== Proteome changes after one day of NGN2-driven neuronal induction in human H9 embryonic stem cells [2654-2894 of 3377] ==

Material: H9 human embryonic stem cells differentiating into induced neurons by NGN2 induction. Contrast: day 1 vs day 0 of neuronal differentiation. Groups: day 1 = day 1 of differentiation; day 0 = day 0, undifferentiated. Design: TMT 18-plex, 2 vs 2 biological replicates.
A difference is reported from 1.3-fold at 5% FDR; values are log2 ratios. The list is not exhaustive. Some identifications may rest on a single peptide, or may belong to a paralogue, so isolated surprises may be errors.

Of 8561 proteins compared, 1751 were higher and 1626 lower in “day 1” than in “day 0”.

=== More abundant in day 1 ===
gene	log2_fold_change
RBSN	+0.5
VWA5A	+0.5
SLC25A25	+0.5
PDP1	+0.5
BCL2L2	+0.5
PCSK7	+0.5
SDCCAG8	+0.5
MAP3K2	+0.5
HDHD3	+0.5
CIRBP	+0.5
CNPY3	+0.5
C16orf87	+0.5
AMIGO1	+0.5
PTGR3	+0.5
PLXNA1	+0.5
SURF4	+0.5
CYB5B	+0.5
DIPK1A	+0.5
HMGB2	+0.5
CDK2	+0.5
HLCS	+0.5
VPS39	+0.5
CTH	+0.5
ANKHD1	+0.5
DTWD1	+0.5
CPNE3	+0.5
BRF1	+0.5
PAAT	+0.5
AKAP5	+0.5
ATP7B	+0.5
NPR1	+0.5
LRRC57	+0.5
TRAIP	+0.5
NRCAM	+0.5
NCR3LG1	+0.5
MT-ND4	+0.5
PDLIM1	+0.5
CDK5RAP3	+0.5
FAAH	+0.5
ADAT1	+0.5
HSD11B1L	+0.5
USP20	+0.5
ADAP1	+0.5
RAVER2	+0.5
PTPRA	+0.5
PBXIP1	+0.5
PRDX1	+0.5
NECAP1	+0.5
ATP11A	+0.5
FUT11	+0.5
LANCL1	+0.5
IFIT5	+0.5
FNBP1	+0.5
THSD7B	+0.5
NBN	+0.5
PRKAG2	+0.5
NEO1	+0.5
ATG2B	+0.5
CTSB	+0.5
MAGT1	+0.5
CDC25C	+0.5
RHOBTB3	+0.5
TOR1AIP2	+0.5
CEP128	+0.5
HSPA12B	+0.5
TMX4	+0.5
GPRASP2	+0.5
PLCG2	+0.5
LNPK	+0.5
ZDBF2	+0.5
TTN	+0.5
TSEN15	+0.5
USP13	+0.5
NRBF2	+0.5
SLC31A1	+0.5
RELL1	+0.5
SERPINB8	+0.5
STARD3NL	+0.5
DGKA	+0.5
FBXL3	+0.5
TACO1	+0.5
CRELD1	+0.5
GTF2A1	+0.5
ERN1	+0.5
OSTM1	+0.5
RCBTB1	+0.5
NNT	+0.5
NCAPH2	+0.5
SGSM3	+0.5
PALMD	+0.5
FAM111B	+0.5
ZWINT	+0.5
PPP1R2	+0.5
INPP5B	+0.5
PDZD8	+0.5
DIS3	+0.5
SEC61A2	+0.5
ATP9A	+0.5
FZD1	+0.5
SMUG1	+0.5
PRMT6	+0.5
COPZ1	+0.5
HECTD4	+0.5
TSC22D4	+0.5
CASTOR1	+0.5
AGO1	+0.5
TCEAL1	+0.5
TBC1D23	+0.5
DNAJB2	+0.5
FHOD3	+0.5
BPNT2	+0.5
SEMA6D	+0.5
RMND5A	+0.5
USF1	+0.5
FARP1	+0.5
RCBTB2	+0.5
CUL7	+0.5
PCDHB2	+0.5
SLC38A4	+0.5
PI4KB	+0.5
UBR2	+0.5

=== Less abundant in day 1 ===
gene	log2_fold_change
CAMKMT	-0.4
MRM3	-0.4
PUSL1	-0.4
MCAM	-0.4
SLC1A5	-0.4
RBL1	-0.4
TTK	-0.4
P3H4	-0.4
HOOK2	-0.4
EXOSC7	-0.4
RIMS3	-0.4
DDX25	-0.4
BOK	-0.4
BABAM1	-0.4
NME7	-0.4
ZNF8	-0.4
TSEN2	-0.4
SF3B6	-0.4
MB21D2	-0.4
FAM234B	-0.4
BFAR	-0.4
UBL4A	-0.4
PCBD1	-0.4
PLEKHA7	-0.4
SRGAP1	-0.4
BSG	-0.4
PITPNA	-0.4
SENP3	-0.4
DPAGT1	-0.4
FAR2	-0.4
BTBD7	-0.4
PCCB	-0.4
KCNAB2	-0.4
MAPK3	-0.4
SMC3	-0.4
SLC35A4	-0.4
ATG101	-0.4
CLUH	-0.4
RAB34	-0.4
OXA1L	-0.4
OTUD6B	-0.4
PRDM5	-0.4
PRC1	-0.4
HNRNPDL	-0.4
GPANK1	-0.4
CTBP2	-0.4
WDR82	-0.4
AFAP1L2	-0.4
WDR4	-0.4
PCID2	-0.4
UGP2	-0.4
GRSF1	-0.4
NBEAL2	-0.4
AP3S1	-0.4
TOP1	-0.4
GPX8	-0.4
CMIP	-0.4
TWNK	-0.4
RNMT	-0.4
TFAP4	-0.4
ACBD3	-0.4
SPCS1	-0.4
GPS2	-0.4
CUEDC2	-0.4
DNAJA2	-0.4
DNAJC15	-0.4
MRPS30	-0.4
PTPN12	-0.4
HIP1R	-0.4
TRUB2	-0.4
AP3B2	-0.4
ANP32E	-0.4
TBC1D7	-0.4
SRSF7	-0.4
CUTC	-0.4
JMJD1C	-0.4
PLEC	-0.4
FAM83D	-0.4
NFX1	-0.4
NUDT3	-0.4
AMPD2	-0.4
CRABP1	-0.4
OTUD4	-0.4
DNPEP	-0.4
FMNL3	-0.4
PLRG1	-0.4
AXIN1	-0.4
UTP11	-0.4
PTGR2	-0.4
EHD1	-0.4
TBCD	-0.4
FOXRED1	-0.4
MTRR	-0.4
UBE2H	-0.4
ITGB1	-0.4
ASAP3	-0.4
DYNC1H1	-0.4
UXT	-0.4
IFT22	-0.4
HINFP	-0.4
TAF1	-0.4
ESS2	-0.4
CLK3	-0.4
PRDM10	-0.4
CCDC137	-0.4
NOP14	-0.4
RASSF3	-0.4
DENND10	-0.4
RARS1	-0.4
NOC4L	-0.4
LRRC45	-0.4
NHS	-0.4
GRB10	-0.4
CSNK1A1	-0.4
TRO	-0.4
HMGCS1	-0.4
TM9SF4	-0.4
ERGIC2	-0.4
PLEKHA5	-0.4
SNRPA1	-0.4